cyp3c1 (Cytochrome P450, family 3, subfamily c, polypeptide 1) in Danio rerio

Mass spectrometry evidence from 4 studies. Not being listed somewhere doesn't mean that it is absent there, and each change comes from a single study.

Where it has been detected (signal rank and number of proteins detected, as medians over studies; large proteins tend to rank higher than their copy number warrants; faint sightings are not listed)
• liver [rank 990 of 5200 (1 study)]
• larval trunk [rank 2300 of 6800 (1 study)]
• larva [rank 2400 of 6000 (1 study)]
• atrium [rank 3600 of 5300 (1 study)]